gca, Grancalcin in Danio rerio

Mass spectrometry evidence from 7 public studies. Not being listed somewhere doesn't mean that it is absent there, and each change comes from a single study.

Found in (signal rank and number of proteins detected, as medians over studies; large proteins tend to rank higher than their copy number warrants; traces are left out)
- gastrointestinal tract — no. 560 of 1700 (1 study)
- atrium — no. 1200 of 5300 (1 study)
- ventricle — no. 1200 of 5000 (1 study)
- PAC2 cells — no. 1400 of 6400 (1 study)
- larva — no. 1900 of 6000 (1 study)
- sperm — no. 2000 of 4700 (1 study)
- embryo — no. 4100 of 7700 (1 study)

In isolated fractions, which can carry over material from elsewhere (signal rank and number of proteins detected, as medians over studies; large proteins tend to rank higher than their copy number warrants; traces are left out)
- lens, cortex — no. 180 of 1600 (1 study)
- lens, nucleus — no. 180 of 1500 (1 study)

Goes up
- day 28 (late stationary phase) vs day 4 (early exponential phase), in zebrafish PAC2 embryonic cell line cultured cells: 2.1-fold (n=3)